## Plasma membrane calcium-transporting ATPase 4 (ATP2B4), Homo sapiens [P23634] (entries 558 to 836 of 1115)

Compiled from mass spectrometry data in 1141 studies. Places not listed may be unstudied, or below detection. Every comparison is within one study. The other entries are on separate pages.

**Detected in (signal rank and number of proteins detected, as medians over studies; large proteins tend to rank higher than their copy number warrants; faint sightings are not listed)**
- MCF-7 cells [no. 3100 of 6900 (14 studies, middle half 2100 to 4000)]
- Ramos cells [no. 3000 of 6700 (2 studies, 2000 to 4000)]
- 293T cells [no. 3200 of 7600 (1 study)]
- OV81.2 cells [no. 3200 of 7200 (1 study)]
- SK-MEL-239 cells [no. 2600 of 4700 (1 study)]
- Huh7 cells [no. 3200 of 7500 (8 studies, middle half 2900 to 3900)]
- TT cells [no. 3400 of 8100 (1 study)]
- 293T cells (Homo sapiens with Severe acute respiratory syndrome coronavirus 2) [no. 3300 of 7600 (1 study)]
- DU145 cells [no. 3000 of 6200 (2 studies, 2400 to 3600)]
- monocyte-derived mature dendritic cells (Homo sapiens with Human alphaherpesvirus 2) [no. 2400 of 3900 (1 study)]
- MelJuSo cells [no. 2700 of 5000 (2 studies, 1300 to 4100)]
- prostate cancer cells [no. 3700 of 9600 (1 study)]
- LM3 cells [no. 2800 of 5300 (1 study)]
- SiHa cells (Homo sapiens with Human papillomavirus type 16) [no. 2400 of 3900 (1 study)]
- MD55A3 cells [no. 3400 of 7700 (1 study)]
- HCC1937 cells [no. 2500 of 4100 (1 study)]
- QBI-293 cells [no. 3200 of 7000 (1 study)]
- EGI-1 cells [no. 3000 of 5800 (1 study)]
- HEK293 Flp-In cells [no. 3600 of 8400 (1 study)]
- MEG-01 cells [no. 3300 of 7300 (2 studies, 1700 to 5000)]
- RH36 cells [no. 2500 of 4300 (1 study)]
- K562 cells [no. 3100 of 6200 (17 studies, middle half 2700 to 3800)]
- NALM-6 cells [no. 3500 of 8100 (1 study)]
- SK-HEP-1 cells [no. 2400 of 3600 (1 study)]
- naive pluripotent stem cells [no. 2600 of 4300 (1 study)]
- cultured cancer cells [no. 3600 of 8300 (1 study)]
- PC-3 cells [no. 3200 of 6400 (9 studies, middle half 2500 to 3700)]
- 143B cells [no. 2700 of 4500 (1 study)]
- low-grade serous ovarian cancer cells [no. 2300 of 3400 (1 study)]
- neural progenitor cells [no. 3300 of 6700 (2 studies, 2800 to 3800)]
- SUM159PT cells [no. 3000 of 5600 (5 studies, 820 to 3200)]
- vertebra bone marrow [no. 3000 of 5400 (1 study)]
- MCF7 and T47D cells [no. 3500 of 7400 (1 study)]
- hESC-derived organoids [no. 3400 of 7200 (1 study)]
- B cells [no. 2800 of 4900 (2 studies, 1000 to 4600)]
- N/TERT keratinocytes [no. 2800 of 4700 (1 study)]
- KCNR cells [no. 3800 of 8700 (1 study)]
- K029A cells [no. 3300 of 6600 (1 study)]
- HaCaT cells (Homo sapiens with Human alphaherpesvirus 1) [no. 3100 of 5800 (1 study)]
- NCI-H23 cells [no. 3200 of 6100 (2 studies, 2200 to 4100)]
- RKO cells [no. 3400 of 7000 (3 studies, 3400 to 4200)]
- HEK293 cells [no. 3500 of 7100 (27 studies, middle half 2300 to 3800)]
- OVSAHO cells [no. 2900 of 5000 (1 study)]
- PNT1A cells [no. 3000 of 5300 (1 study)]
- colorectal cancer organoids [no. 3300 of 6400 (1 study)]
- SIG-M5 cells [no. 3200 of 5800 (1 study)]
- stem cell-derived islets [no. 2900 of 4700 (1 study)]
- monocyte-derived mature dendritic cells (Homo sapiens with Human alphaherpesvirus 1) [no. 2600 of 3900 (1 study)]
- mature monocyte-derived dendritic cells (Homo sapiens with human herpesvirus 1) [no. 2600 of 3800 (1 study)]
- Huh7 cells (Homo sapiens with MERS coronavirus) [no. 3500 of 6900 (1 study)]
- HepAD38 cells [no. 2800 of 4400 (1 study)]
- SW480 cells [no. 3900 of 8500 (3 studies, 2500 to 5400)]
- HCCLM3 cells [no. 3200 of 5800 (1 study)]
- T2 cells [no. 2900 of 4700 (1 study)]
- SH-SY5Y cells [no. 3700 of 7500 (11 studies, middle half 2800 to 4000)]
- stem cell-derived cerebral organoids [no. 3200 of 5600 (1 study)]
- prostate cancer organoids [no. 3600 of 7100 (1 study)]
- A549 cells (Homo sapiens with Influenza A virus) [no. 4100 of 8800 (2 studies, 2500 to 5700)]
- NCI-H2030 cells [no. 3400 of 6200 (1 study)]
- MFM223 and MDA-MB-231 cells [no. 3600 of 6900 (1 study)]
- MUTZ-3 cells [no. 2800 of 4200 (1 study)]
- organotypic epidermis [no. 3600 of 6700 (1 study)]
- pluripotent stem cells [no. 3400 of 5600 (1 study)]
- A549-ACE2 cells (Homo sapiens with Severe acute respiratory syndrome coronavirus 2) [no. 3600 of 6300 (1 study)]
- A549-ACE2 cells [no. 3600 of 6300 (1 study)]
- T-REx-293 cells [no. 3800 of 7100 (2 studies, 3300 to 4300)]
- LP-1 cells [no. 4100 of 8100 (1 study)]
- MAST109 cells [no. 4200 of 8700 (1 study)]
- Huh7 cells (Homo sapiens with SARS coronavirus) [no. 3700 of 6500 (1 study)]
- TEX cells [no. 3800 of 6800 (1 study)]
- cancer cell lines [no. 3700 of 6600 (1 study)]
- transplanted colon organoids [no. 3800 of 6700 (1 study)]
- induced pluripotent stem cells [no. 4000 of 7800 (11 studies, middle half 3200 to 4300)]
- 22Rv1 cells [no. 3300 of 5100 (1 study)]
- NT2-D1 cells [no. 3300 of 5000 (1 study)]
- tumor pericytes [no. 3500 of 5600 (1 study)]
- LNCaP AI cells [no. 3900 of 6700 (1 study)]
- NCI-H292 cells [no. 3700 of 6000 (1 study)]
- giant cell tumor of bone cells [no. 4100 of 7000 (1 study)]
- HT-29 cells [no. 4200 of 7500 (5 studies, 2400 to 4900)]
- A549 cells [no. 4200 of 7400 (16 studies, middle half 3800 to 4300)]
- Ewing sarcoma cells [no. 4300 of 7300 (1 study)]
- OPM-2 cells [no. 4500 of 8100 (1 study)]
- A549 cells (Homo sapiens with Simian adenovirus Y25 with Severe acute respiratory syndrome coronavirus 2) [no. 4000 of 6400 (1 study)]
- lymphoma cell lines [no. 4800 of 9100 (1 study)]
- A549-hACE2 cells [no. 4100 of 6700 (1 study)]
- A549-hACE2 cells (Homo sapiens with Severe acute respiratory syndrome coronavirus 2) [no. 4200 of 6700 (1 study)]
- H460 cells [no. 4200 of 6500 (1 study)]
- luminal progenitor cells [no. 4000 of 5800 (1 study)]
- 2-cell embryo [no. 4100 of 6100 (1 study)]
- ovarian clear cell carcinoma cells [no. 4200 of 6100 (1 study)]
- colon organoids [no. 4600 of 7500 (1 study)]
- SNU-C5 cells (Homo sapiens with Escherichia coli) [no. 5300 of 9100 (1 study)]
- Caco-2 cells [no. 4800 of 7400 (1 study)]
- jejunal mucosa [no. 4500 of 6400 (1 study)]
- SNU-C5 cells [no. 5000 of 8000 (1 study)]
- Caco-2 cells (Homo sapiens with Severe acute respiratory syndrome coronavirus 2) [no. 4800 of 7400 (1 study)]
- DLD-1 cells [no. 5500 of 9300 (2 studies, 4700 to 6200)]
- jejunal enteroids [no. 4700 of 6700 (1 study)]
- SU.86.86 cells [no. 5100 of 7900 (1 study)]
- NCI-H660 cells [no. 5600 of 9500 (1 study)]
- colon goblet cells [no. 4700 of 6800 (1 study)]

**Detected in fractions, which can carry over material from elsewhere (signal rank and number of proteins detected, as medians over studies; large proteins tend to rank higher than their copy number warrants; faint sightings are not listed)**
- Ewing sarcoma xenograft tumors, plasma membrane (Homo sapiens with Mus musculus) [no. 15 of 1800 (1 study)]
- trophectoderm stem cells, extracellular vesicles [no. 31 of 2300 (1 study)]
- red blood cells, membranes [no. 35 of 1100 (1 study)]
- MRC-5 cells, membranes [no. 61 of 2800 (1 study)]
- iPSC-derived astrocytes, extracellular vesicles (Homo sapiens with JC polyomavirus) [no. 75 of 3600 (1 study)]
- spinal cord, synaptoneurosomes [no. 99 of 5500 (1 study)]
- cerebrospinal fluid, extracellular vesicles [no. 29 of 470 (1 study)]
- primary NK cells, extracellular vesicles [no. 57 of 1700 (1 study)]
- iPSC-derived astrocytes, extracellular vesicles [no. 93 of 3600 (1 study)]
- ARPE-19 cells, early endosomes [no. 83 of 2600 (1 study)]
- appendix, lysosome-enriched fraction [no. 78 of 2100 (1 study)]
- brain, extracellular vesicles [no. 86 of 2400 (2 studies, 84 to 88)]
- MOLM-14 cells, extracellular vesicles [no. 95 of 2800 (1 study)]
- middle frontal gyrus, membranes [no. 86 of 1700 (1 study)]
- cerebral cortex, synaptosomes [no. 66 of 840 (1 study)]
- aortic valve, extracellular vesicles [no. 72 of 900 (1 study)]
- prefrontal cortex, large extracellular vesicles [no. 78 of 1100 (1 study)]
- LAPC-4 cells, extracellular vesicles [no. 190 of 5600 (1 study)]
- glioma cells, extracellular vesicles [no. 83 of 980 (1 study)]
- HFFF-TERT fibroblasts, cell surface [no. 110 of 1900 (2 studies, 98 to 130)]
- ARPE-19 cells, extracellular vesicles [no. 120 of 1700 (1 study)]
- Jurkat cells, extracellular vesicles [no. 160 of 3100 (2 studies, 62 to 250)]
- cerebral cortex, microvessels [no. 220 of 6100 (1 study)]
- metastatic melanoma tissue, extracellular vesicles [no. 220 of 6000 (1 study)]
- glomerulus, cellular fraction [no. 140 of 2300 (1 study)]
- trophectoderm stem cells, cell surface [no. 93 of 1000 (1 study)]
- angular gyrus, Sarkosyl-soluble fraction [no. 190 of 4000 (1 study)]
- myoblasts, membranes [no. 160 of 3000 (1 study)]
- SK-N-AS cells, plasma membrane [no. 200 of 4400 (1 study)]
- Expi293F cells, extracellular vesicles [no. 170 of 2900 (1 study)]
- PANC-1 cells, extracellular vesicles [no. 160 of 2500 (1 study)]
- cerebral cortex, synaptoneurosomes [no. 240 of 5400 (1 study)]
- carotid atherosclerotic plaque, extracellular vesicles [no. 100 of 980 (2 studies)]
- fibroblasts, organelles [no. 270 of 6700 (1 study)]
- cardiac progenitor cells, extracellular vesicles [no. 120 of 1300 (1 study)]
- virions (Human betaherpesvirus 5 with Homo sapiens) [no. 170 of 2300 (2 studies, 100 to 230)]
- MDA-MB-231 cells, extracellular vesicles [no. 120 of 1200 (3 studies, 120 to 240)]
- fibroblasts, organelles (Homo sapiens with Murine respirovirus) [no. 290 of 6700 (1 study)]
- adipocytes, extracellular vesicles [no. 110 of 920 (1 study)]
- stromal vascular fraction, extracellular vesicles [no. 73 of 390 (1 study)]
- MCF10A cells, extracellular vesicles [no. 140 of 1300 (2 studies, 110 to 160)]
- prefrontal cortex, extracellular vesicles [no. 110 of 820 (1 study)]
- skin, amyloid fibril extract [no. 160 of 1900 (1 study)]
- fibroblasts, mitochondria [no. 180 of 2300 (1 study)]
- adipocytes, mitochondria [no. 170 of 2000 (1 study)]
- white matter, extracellular vesicles [no. 240 of 3500 (1 study)]
- glioblastoma cells, mitochondria-associated membranes [no. 350 of 7500 (1 study)]
- N/TERT keratinocytes, cell surface [no. 220 of 2800 (1 study)]
- lung adenocarcinoma cell lines, membranes [no. 200 of 2200 (1 study)]
- plasma cells, cell surface [no. 250 of 3500 (1 study)]
- fibroblasts, mitochondria-enriched membranes [no. 240 of 3100 (1 study)]
- brain white matter, myelin [no. 300 of 4600 (1 study)]
- ARPE-19 cells, late endosomes [no. 220 of 2400 (1 study)]
- brain, extracellular matrix [no. 160 of 1200 (1 study)]
- brain microvessels, microvessels [no. 200 of 1600 (1 study)]
- retina, RIPA buffer extract [no. 330 of 4600 (1 study)]
- SUP-B15 cells, cell surface [no. 240 of 2300 (1 study)]
- prefrontal cortex, small extracellular vesicles [no. 110 of 510 (1 study)]
- myeloma cell lines, cell surface [no. 150 of 850 (1 study)]
- cerebral cortex, sarkosyl-insoluble fraction [no. 230 of 1800 (1 study)]
- placental mesenchymal stromal cells, extracellular vesicles [no. 160 of 880 (1 study)]
- angular gyrus, sarkosyl-insoluble fraction [no. 470 of 7500 (1 study)]
- regulatory T cells, extracellular vesicles [no. 160 of 840 (1 study)]
- HF-TERT fibroblasts, cell surface (Homo sapiens with human cytomegalovirus) [no. 230 of 1700 (1 study)]
- Jurkat cells, SMA-resistant membranes [no. 210 of 1500 (1 study)]
- frontal cortex, extracellular matrix [no. 170 of 900 (1 study)]
- MRC-5 cells, extracellular vesicles [no. 160 of 830 (1 study)]
- lung, extracellular vesicles [no. 250 of 1800 (1 study)]
- trophectoderm stem cells, nanovesicles [no. 260 of 2100 (1 study)]
- A549 cells, early endosomes (Homo sapiens with Influenza A virus) [no. 500 of 7400 (1 study)]
- SEM cells, cell surface [no. 280 of 2400 (1 study)]
- natural killer cells, extracellular vesicles [no. 150 of 700 (1 study)]
- pancreatic stellate cells, cell surface [no. 250 of 1800 (1 study)]
- breast adipose tissue, extracellular vesicles [no. 280 of 2300 (1 study)]
- dermal fibroblasts, extracellular matrix [no. 220 of 1400 (1 study)]
- skin fibroblasts, extracellular vesicles [no. 140 of 520 (1 study)]
- vascular smooth muscle cells, extracellular vesicles [no. 290 of 2300 (2 studies, 95 to 480)]
- hippocampus, extracellular vesicles [no. 180 of 870 (1 study)]
- PLB-985 cells, extracellular vesicles (Homo sapiens with Aspergillus fumigatus) [no. 240 of 1500 (1 study)]
- MIA PaCa-2 cells, cell surface [no. 220 of 1300 (1 study)]
- TOM-1 cells, cell surface [no. 300 of 2300 (1 study)]
- PLB-985 cells, extracellular vesicles [no. 240 of 1500 (1 study)]
- frontal cortex, high-speed pellet [no. 210 of 1100 (1 study)]
- B-ALL cell lines, cell surface [no. 180 of 750 (1 study)]
- HUVEC, extracellular matrix deposit [no. 270 of 1700 (1 study)]
- fibroblasts, nucleus [no. 540 of 6600 (1 study)]
- ascites, extracellular vesicles [no. 260 of 1500 (1 study)]
- foreskin fibroblasts, cytoplasm [no. 520 of 5900 (1 study)]
- A549 cells, late endosomes (Homo sapiens with Influenza A virus) [no. 590 of 7200 (1 study)]
- AGS cells, extracellular vesicles [no. 260 of 1400 (1 study)]
- kidney tubulointerstitium, cellular fraction [no. 310 of 2000 (1 study)]
- BJ fibroblasts, protein aggregates [no. 270 of 1500 (1 study)]
- fibroblasts, nucleus (Homo sapiens with Murine respirovirus) [no. 580 of 6600 (1 study)]
- SHEP21N cells, membranes [no. 410 of 3200 (1 study)]
- REH cells, cell surface [no. 350 of 2300 (1 study)]
- brain, sarkosyl-insoluble fraction [no. 360 of 2500 (1 study)]
- skin, soluble ECM extract [no. 200 of 700 (1 study)]
- A3.01 cells, extracellular vesicles [no. 210 of 770 (1 study)]
- CD4+ T cells, extracellular vesicles [no. 250 of 1000 (1 study)]
- HEK293T cells, extracellular vesicles [no. 400 of 2500 (3 studies, 280 to 730)]
- fetal cortex cerebroids, insoluble extracellular matrix fraction [no. 400 of 2500 (1 study)]
- RL95-2 cells, extracellular vesicles [no. 310 of 1400 (1 study)]
- engineered vascular tissue, ECM-enriched extract (guanidine) [no. 730 of 7800 (1 study)]
- RPMI 8226 cells, cell surface [no. 440 of 2900 (2 studies, 340 to 540)]
- AGS cells, extracellular vesicles (Homo sapiens with Helicobacter pylori) [no. 340 of 1600 (1 study)]
- breast fibroblasts, extracellular vesicles [no. 370 of 1900 (1 study)]
- PANC-1 cells, culture medium [no. 360 of 1600 (1 study)]
- pancreatic cancer cell lines, cell surface [no. 550 of 3600 (1 study)]
- MCF-12F cells, mitochondria [no. 420 of 2100 (1 study)]
- pancreatic cancer cell lines, culture medium [no. 400 of 1800 (1 study)]
- HCT116 cells, membranes [no. 530 of 3100 (2 studies, 520 to 540)]
- HepG2 cells, mitochondria [no. 400 of 1700 (1 study)]
- umbilical vein endothelial cells, mitochondria [no. 540 of 2900 (1 study)]
- BEL-1 cells, cell surface [no. 490 of 2300 (1 study)]
- rhabdomyosarcoma cells, membranes [no. 590 of 3300 (1 study)]
- engineered vascular tissue, soluble extract [no. 920 of 8100 (1 study)]
- BV-173 cells, cell surface [no. 540 of 2500 (1 study)]
- PC-3 cells, extracellular vesicles [no. 530 of 2300 (2 studies, 260 to 790)]
- DOK cells, migrasomes [no. 530 of 2300 (1 study)]
- brain microvascular endothelial cells, extracellular vesicles [no. 440 of 1500 (1 study)]
- apoptotic bodies, extracellular vesicles [no. 530 of 2200 (1 study)]
- frontal cortex, aggregate-depleted supernatant [no. 460 of 1500 (1 study)]
- MDS-L cells, nucleus [no. 590 of 2400 (1 study)]
- NBL-S cells, plasma membrane [no. 860 of 4800 (1 study)]
- AMO-1 cells, cell surface [no. 640 of 2600 (3 studies, 360 to 720)]
- hippocampus, RIPA buffer extract [no. 820 of 4200 (1 study)]
- KE-37 cells, centrosomes [no. 720 of 3000 (1 study)]
- L363 cells, cell surface [no. 720 of 3000 (1 study)]
- SH-SY5Y cells, mitochondria [no. 720 of 3000 (1 study)]
- IMR-90 cells, soluble fraction [no. 1100 of 7100 (1 study)]
- PNT2 cells, membranes [no. 730 of 3000 (1 study)]
- RS4;11 cells, cell surface [no. 700 of 2600 (1 study)]
- amniotic fluid, extracellular vesicles [no. 870 of 4100 (2 studies, 650 to 1100)]
- retina, lysis buffer extract [no. 920 of 4400 (1 study)]
- K562 cells, mitochondria [no. 780 of 3100 (1 study)]
- kidney organoids, extracellular matrix [no. 830 of 3500 (1 study)]
- K562 cells, lysosomal insoluble fraction [no. 840 of 3600 (1 study)]
- NB-EBC1 cells, plasma membrane [no. 1000 of 5000 (1 study)]
- RPE1 cells, chromatin [no. 1000 of 4600 (1 study)]
- pancreatic cancer cell lines, nucleus [no. 810 of 2800 (1 study)]
- fetal cortex cerebroids, cellular CHAPS-soluble fraction [no. 800 of 2700 (1 study)]
- Caco-2 cells, membranes [no. 790 of 2600 (1 study)]
- Kelly cells, plasma membrane [no. 910 of 3400 (1 study)]
- hippocampus, lysis buffer extract [no. 1000 of 4300 (1 study)]
- K562 cells, lysosomes [no. 980 of 3700 (1 study)]
- foreskin fibroblasts, nucleus [no. 1100 of 4500 (1 study)]
- MDA-MB-231 cells, membranes [no. 1100 of 4300 (1 study)]
- LNCaP cells, extracellular vesicles [no. 1000 of 3800 (1 study)]
- NCCIT cells, membranes [no. 1000 of 3400 (1 study)]
- HCT116 cells, nucleus [no. 1200 of 4700 (1 study)]
- kidney organoids, cellular fraction [no. 1200 of 4100 (1 study)]
- neuroblastoma xenograft, plasma membrane [no. 1200 of 4300 (1 study)]
- IMR-90 cells, insoluble fraction [no. 1800 of 7300 (1 study)]
- HEK293 cells, mitochondria [no. 1800 of 7000 (2 studies, 1700 to 1900)]

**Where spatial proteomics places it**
- plasma membrane [U2OS cells, Flp-In 293 cells, MRC-5 cells, fibroblasts, HFFF2 cells, HCC827 cells, NCI-H322 cells, U251 cells, liver, SGBS adipocytes, SGBS preadipocytes, THP-1 cells, CFBE41o- cells]

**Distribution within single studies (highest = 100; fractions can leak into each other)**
- central nervous system cancer cell lines 100, thyroid cancer cells 80, urinary tract cancer cells 71, breast cancer cell lines 64, down to large intestine cancer cell lines 22
- PC-3 cells 100, ABC-1 cells 24, RERF-LC-KJ cells 10
- HBMEC/ciB cells plasma membrane 100, hCMEC/D3 cells plasma membrane 76, HBMEC/ciB cells crude membranes 53, hCMEC/D3 cells crude membranes 32
- BT-549 cells 100, HCC1569 cells 85, HCC70 cells 69, HCC1937 cells 68, down to LCC2 cells 30
- BT-549 cells 100, HCC1599 cells 77, HCC1937 cells 47, HCC2157 cells 44, down to SUM185PE cells 27
- hepatic stellate cells 100, liver sinusoidal endothelial cells 28, Kupffer cells 27, hepatocytes 10
- foreskin fibroblasts 100, embryoid bodies 16, induced pluripotent stem cells 12
- foreskin fibroblasts 100, embryoid bodies 36, embryonic stem cells 25
- foreskin fibroblasts 100, embryoid bodies 78, embryonic stem cells 29
- SUP-B15 cells cell surface 100, TOM-1 cells cell surface 87, SEM cells cell surface 80, REH cells cell surface 79, down to EBV B lymphoblastoid cells cell surface 12
- KG-1a cells 100, OCI-AML5 cells 91, SKM-1 cells 85, KG-1 cells 81, down to SIG-M5 cells 11
- SH-4 cells 100, A375 cells 51, G-361 cells 43, RPMI-7951 cells 36, down to SK-MEL-1 cells 17
- COG-LL-355h cells 100, TALL-104 cells 91, TMD5 cells 91, RPMI-8402 cells 84, down to CCRF-SB cells 20
- KYSE-270 cells 100, COR-L24 cells 79, TT cells 30, SU.86.86 cells 8
- foreskin fibroblasts 100, 2102Ep cells 7, embryonic stem cells 2
- iPSC-derived endothelial cells 100, HUVEC 81, induced pluripotent stem cells 25
- fractions of trophectoderm stem cells: extracellular vesicles 100, nanovesicles 9, whole 5
- Jurkat cells 100, CAL-33 cells 61, SK-N-AS cells 46, HEK293T cells 35
- RPE1 cells 100, U2OS cells 19, HCT116 cells 16, HEK293T cells 10
- SNU-387 cells 100, HLF cells 28, SNU-182 cells 18, HLE cells 16, down to HuH-1 cells 1
- NCI-H1975 cells 100, LPS141 cells 80, Jurkat cells 75, SK-MEL-2 cells 68, down to MCF7 cells 6
- cancer-associated fibroblasts culture medium 100, lung cancer cell lines culture medium 38, colorectal cancer cell lines culture medium 36, pancreatic cancer cell lines culture medium 35